# GTF2IRD2 (General transcription factor II-I repeat domain-containing protein 2A) in Homo sapiens

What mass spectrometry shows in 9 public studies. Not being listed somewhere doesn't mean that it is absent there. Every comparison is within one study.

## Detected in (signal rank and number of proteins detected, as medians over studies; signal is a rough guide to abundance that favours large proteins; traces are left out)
- ventricular zone — #790 of 2600 (1 study)
- lymphoma cell lines — #2200 of 9100 (1 study)
- cortical plate — #1300 of 2600 (1 study)
- skull — #2000 of 5100 (1 study)
- trophectoderm-like cells — #3200 of 8600 (1 study)
- aortic smooth muscle cells — #3000 of 5300 (1 study)
- vertebra — #3900 of 5700 (1 study)
- PANC-1 cells — #4900 of 7800 (1 study)

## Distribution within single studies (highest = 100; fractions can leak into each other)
- skull 100, vertebra 46

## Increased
- formalin-fixed paraffin-embedded vs fresh frozen preservation — WHO grade I meningioma tumour tissue from patients — 1.7x (n=8)
- PRLX-93936 (500 nM, 10 h) vs DMSO — human PANC-1 pancreatic cancer cells — 1.6x (n=3)

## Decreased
- squamous cell carcinoma vs adenocarcinoma — early-stage non-small cell lung cancer tumours — 1.3x (n=32)

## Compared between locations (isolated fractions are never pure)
- skull vs pelvis — Homo sapiens — 4.8x higher (n=15)
- skull vs vertebra — Homo sapiens — 2.2x higher (n=15)

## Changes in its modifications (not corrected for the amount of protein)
- S516 phosphorylation (Q86UP8): 10% serum (10 min) vs untreated — human BT-474 cells — 32x higher (n=4)
- S516 phosphorylation (Q86UP8): 10% serum (10 min) vs untreated — human cardiac myocytes (HCM) in culture — 3.5x lower (n=4)